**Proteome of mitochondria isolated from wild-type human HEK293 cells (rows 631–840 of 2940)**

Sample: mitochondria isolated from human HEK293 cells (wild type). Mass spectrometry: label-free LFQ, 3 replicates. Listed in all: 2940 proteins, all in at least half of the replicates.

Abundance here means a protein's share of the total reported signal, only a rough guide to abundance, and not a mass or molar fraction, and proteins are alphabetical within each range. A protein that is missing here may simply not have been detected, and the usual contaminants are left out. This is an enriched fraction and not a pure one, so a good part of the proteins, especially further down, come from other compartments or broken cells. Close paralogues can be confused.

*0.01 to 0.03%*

| gene name | known location |
| --- | --- |
| ABAT | mitochondrion |
| ABCD3 | peroxisome |
| ABHD11 | mitochondrion |
| ACSF3 | mitochondrion |
| ACTN1 | cytoplasm and cytoskeleton |
| ACTR3 | cytoplasm and cytoskeleton |
| AGPS | peroxisome |
| AHCY | cytoplasm and melanosome |
| AP2B1 | cell membrane and membrane |
| APEX1 | nucleus and nucleolus |
| APOOL | mitochondrion |
| ARF3/ARF1 | Golgi and cytoplasm |
| ARL8B | late endosome membrane and lysosome |
| ASAH1 | lysosome and secreted |
| ATP2B1 | cell membrane and basolateral cell membrane |
| ATP6V1A | cytoplasm and cytosol |
| ATP6V1B2 | apical cell membrane and melanosome |
| BAK1 | mitochondrion |
| BANF1 | nucleus and chromosome |
| BCAP31 | endoplasmic reticulum |
| CADM1 | cell membrane and synapse |
| CBR1 | cytoplasm |
| CCDC47 | endoplasmic reticulum and rough endoplasmic reticulum membrane |
| CD81 | cell membrane and basolateral cell membrane |
| CDC42 | cell membrane and cytoplasm |
| CDK5RAP1 | mitochondrion |
| CHCHD5 | mitochondrion |
| CHCHD6 | mitochondrion |
| CMC2 | mitochondrion |
| CNP | membrane and melanosome |
| CNPY2 | endoplasmic reticulum |
| COMT | cytoplasm and cell membrane |
| COMTD1 | membrane |
| COQ3 | mitochondrion |
| COQ6 | mitochondrion and Golgi |
| COQ7 | mitochondrion and nucleus |
| CORO1C | cell membrane and cell projection |
| CREG1 | secreted |
| CSE1L | cytoplasm and nucleus |
| CSTB | cytoplasm and nucleus |
| CTNND1 | cell junction and adherens junction |
| CTSL | lysosome and apical cell membrane |
| CYFIP2 | cytoplasm and nucleus |
| DBN1 | cytoplasm and cell projection |
| DDX39B | nucleus and cytoplasm |
| DDX3X/DDX3Y | cell membrane and nucleus |
| DNASE2 | lysosome |
| DSG2 | cell membrane and cell junction |
| DSP | cell junction and desmosome |
| DTYMK |  |
| EEF1B2 |  |
| EFHD2 | membrane raft |
| EPHX1 | microsome membrane and endoplasmic reticulum |
| EPRS1 | cytoplasm and cytosol |
| ESYT1 | endoplasmic reticulum and cell membrane |
| FAF2 | cytoplasm and lipid droplet |
| FDFT1 | endoplasmic reticulum |
| FKBP4 | cytoplasm and cytosol |
| FLOT2 | cell membrane and membrane |
| FOXRED1 | mitochondrion |
| G3BP1 | cytoplasm and cytosol |
| GART |  |
| GATB | mitochondrion |
| GDI2 | cytoplasm and membrane |
| GFM2 | mitochondrion |
| GHITM | mitochondrion |
| GLO1 |  |
| GNAS | cell membrane |
| GNS | lysosome |
| GRN | secreted and lysosome |
| GTPBP3 | mitochondrion and cytoplasm |
| H2AC21 | nucleus and chromosome |
| H2AZ2/H2AZ1 | nucleus and chromosome |
| HDLBP | cytoplasm and nucleus |
| HIGD2A | mitochondrion |
| HMGB2 | nucleus and chromosome |
| HNRNPAB | nucleus and cytoplasm |
| HNRNPD | nucleus and cytoplasm |
| HTRA2 | mitochondrion and endoplasmic reticulum |
| IDI1 | peroxisome |
| ILF3 | nucleus and nucleolus |
| ISCA1 | mitochondrion |
| ISCU | mitochondrion and cytoplasm |
| JUP | cell junction and adherens junction |
| KARS1 | cytoplasm and cytosol |
| KHSRP | nucleus and cytoplasm |
| KIF5B | cytoplasm and cytoskeleton |
| KRT19 |  |
| L2HGDH | mitochondrion |
| LAMP1 | lysosome and endosome membrane |
| LBR | nucleus and endoplasmic reticulum |
| LGALS3BP | secreted and extracellular space |
| LGMN | lysosome |
| LIN7C | cell membrane and basolateral cell membrane |
| LMAN1 | endoplasmic reticulum and Golgi |
| LMAN2 | endoplasmic reticulum and Golgi |
| LMNB2 | nucleus |
| LYPLA1 | cytoplasm and cell membrane |
| MAIP1 | mitochondrion |
| MARCHF5 | mitochondrion and endoplasmic reticulum |
| MARS2 | mitochondrion |
| MATR3 | nucleus |
| MAVS | mitochondrion and peroxisome |
| MFF | mitochondrion and peroxisome |
| MIA3 | endoplasmic reticulum |
| MICOS10 | mitochondrion |
| MICU2 | mitochondrion |
| MKI67 | chromosome and nucleus |
| MRPL23 | mitochondrion |
| MRPL30 | mitochondrion |
| MRPL32 | mitochondrion |
| MRPL48 | mitochondrion |
| MRPL55 | mitochondrion |
| MRPL57 | mitochondrion |
| MRPS11 | mitochondrion |
| MRPS14 | mitochondrion |
| MRPS15 | mitochondrion |
| MRPS33 | mitochondrion |
| MT-CO3 | mitochondrion |
| MTARC1 | mitochondrion and membrane |
| MTCH1 | mitochondrion |
| MTIF2 | mitochondrion |
| MYO19 | mitochondrion and cytoplasm |
| NARS2 | mitochondrion |
| NDUFA6 | mitochondrion |
| NDUFB1 | mitochondrion |
| NDUFB3 | mitochondrion |
| NDUFB4 | mitochondrion |
| NDUFB6 | mitochondrion |
| NDUFS4 | mitochondrion |
| NOA1 | mitochondrion |
| NOMO2/NOMO3 | endoplasmic reticulum |
| NONO | nucleus and nucleolus |
| NPC2 | secreted and endoplasmic reticulum |
| NPEPPS | cytoplasm and cytosol |
| NPM1 | nucleus and nucleolus |
| NSF | cytoplasm |
| NUBPL | mitochondrion |
| NUP35 | nucleus and nuclear pore complex |
| PAICS |  |
| PCBP2 | nucleus and cytoplasm |
| PDK3 | mitochondrion |
| PEBP1 | cytoplasm |
| PPP1CC | cytoplasm and nucleus |
| PPT1 | lysosome and secreted |
| PRDX6 | cytoplasm and lysosome |
| PTBP1 | nucleus |
| PTCD1 | mitochondrion |
| PTGES3 | cytoplasm |
| PTPN1 | endoplasmic reticulum |
| RAB10 | cytoplasmic vesicle membrane and Golgi |
| RAC1/RAC3/RAC2 | cell membrane and melanosome |
| RARS2 | mitochondrion |
| RBBP4 | nucleus and chromosome |
| RCC1 | nucleus and chromosome |
| RCC1L | mitochondrion |
| RCN1 | endoplasmic reticulum |
| RHOT1 | mitochondrion |
| RIDA | cytoplasm and nucleus |
| RMDN1 | cytoplasm and cytoskeleton |
| RPL23A | cytoplasm and nucleus |
| RPL8 | cytoplasm |
| RPS12 | cytoplasm and nucleus |
| RPS2 | cytoplasm and nucleus |
| RPS3 | cytoplasm and nucleus |
| RPS4X | cytoplasm and nucleus |
| RRBP1 | endoplasmic reticulum |
| RTN4 | endoplasmic reticulum and cell membrane |
| SARM1 | cytoplasm and cell projection |
| SCARB2 | lysosome |
| SCCPDH |  |
| SDHC | mitochondrion |
| SERBP1 | cytoplasm and nucleus |
| SERPINH1 | endoplasmic reticulum |
| SFXN4 | mitochondrion |
| SLC1A5 | cell membrane and melanosome |
| SLC25A15 | mitochondrion |
| SMIM12 | membrane |
| SQOR | mitochondrion |
| SRPRB | endoplasmic reticulum |
| SSR4 | endoplasmic reticulum |
| SYNJ2BP | mitochondrion |
| TCP1 | cytoplasm and cytosol |
| TDRKH | cytoplasm and mitochondrion |
| TECR | endoplasmic reticulum |
| TIMM10 | mitochondrion |
| TIMM17B | mitochondrion |
| TIMM29 | mitochondrion |
| TJP1 | cell membrane and cell junction |
| TKT |  |
| TMEM256 | membrane |
| TMEM65 | cell membrane and mitochondrion |
| TOMM5 | mitochondrion |
| TOMM7 | mitochondrion |
| TPM3 | cytoplasm and cytoskeleton |
| TRABD |  |
| TRIM4 | cytoplasm |
| TRMU | mitochondrion |
| TRNT1 | mitochondrion and cytoplasm |
| TRUB1 | nucleus and cytoplasm |
| TUBB2B | cytoplasm and cytoskeleton |
| TWNK | mitochondrion |
| TXN | nucleus and cytoplasm |
| UQCR10 | mitochondrion |
| USP9X | cytoplasm and cytosol |
| UTRN | postsynaptic cell membrane and cytoplasm |
| VAPB | endoplasmic reticulum |
| XRCC6 | nucleus and chromosome |
| YBX3 | cytoplasm and nucleus |
| YWHAB | cytoplasm and melanosome |